**HTH-type transcriptional regulator UlaR (ulaR), Escherichia coli**

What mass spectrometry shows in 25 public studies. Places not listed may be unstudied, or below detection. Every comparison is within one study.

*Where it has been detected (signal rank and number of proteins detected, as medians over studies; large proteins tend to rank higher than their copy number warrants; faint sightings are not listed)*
* cultured cells (Escherichia coli with Escherichia phage hildybeyeler); rank 820 of 2400 (1 study)
* cultured cells (Escherichia coli with Escherichia virus T7); rank 1400 of 2700 (1 study)
* cultured cells; rank 1300 of 2200 (18 studies, middle half 1100 to 1500)

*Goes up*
* Escherichia coli W3110 Δrha cells carrying a rhamnose-inducible expression vector, grown in LB; periplasmic hGH production (PhoA signal peptide) vs empty vector: quantified only in PhoA-hGH (n=3)
* Escherichia coli K-12 cells growing in LB; 90 min outgrowth vs stationary phase (0 min): 2.8-fold (n=2)
* Escherichia coli clinical isolate FI14 cultures in LB medium; recA deletion vs wild type, both treated with ciprofloxacin: 1.5-fold (n=6)
* Escherichia coli BW25113 cells grown anaerobically in LB with nitrate; tusA deletion vs wild type: quantified only in ΔtusA (n=3)

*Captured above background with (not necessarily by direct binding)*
* soluble lysate of Escherichia coli on Ni-NTA columns; Resc4 pull-down vs column without bait: quantified only in Resc4 bait (n=2)